# Ribosome biogenesis protein NOP53 (At2g40430) in Arabidopsis thaliana

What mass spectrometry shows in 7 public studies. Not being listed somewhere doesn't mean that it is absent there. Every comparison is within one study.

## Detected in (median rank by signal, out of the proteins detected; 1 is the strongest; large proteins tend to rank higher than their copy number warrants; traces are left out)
- mature pollen	#1200 of 3700 (1 study)
- seedling	#3900 of 5800 (1 study)

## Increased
- phosphate vs phosphate-starved [Arabidopsis thaliana suspension cell cultures]: 7.3-fold (n=4)
- phosphite vs phosphate-starved [Arabidopsis thaliana suspension cell cultures]: 4.1-fold (n=4)
- phosphate vs phosphite [Arabidopsis thaliana suspension cell cultures]: 1.8-fold (n=4)
- ciaf1-1 mutant vs wild type Col-0 [leaves of mature rosette of Arabidopsis thaliana]: 1.4-fold (n=2)
- 96 h white light vs 0 h (etiolated) [whole seedlings of Arabidopsis thaliana Col-0 grown 3 days in the dark]: 2.4-fold (n=3)

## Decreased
- Cvi-0 vs Col-0, imbibed seeds, monosomal fraction [seeds of Arabidopsis thaliana accession Cvi-0 vs seeds of Arabidopsis thaliana accession Col-0]: 8.2-fold (n=3)
- carbon starvation vs control with carbon [Arabidopsis thaliana Col-0 plants]: 3.3-fold (n=4)
- nitrogen starvation vs control with nitrogen [Arabidopsis thaliana Col-0 plants]: 3.6-fold (n=4)
- carbon starvation vs control with carbon, in atg5 knockout [Arabidopsis thaliana plants]: 6.8-fold (n=4)

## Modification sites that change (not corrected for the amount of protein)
- S214 phosphorylation (O22892): phosphate vs phosphate-starved [Arabidopsis thaliana suspension cell cultures]: 3.6-fold higher (n=4)
- S214 phosphorylation (O22892): phosphite vs phosphate-starved [Arabidopsis thaliana suspension cell cultures]: 20-fold higher (n=3)
- S214 phosphorylation (O22892): phosphate vs phosphite [Arabidopsis thaliana suspension cell cultures]: 6-fold lower (n=3)
- S37 phosphorylation (O22892): phosphate vs phosphate-starved [Arabidopsis thaliana suspension cell cultures]: quantified only in phosphate (n=4)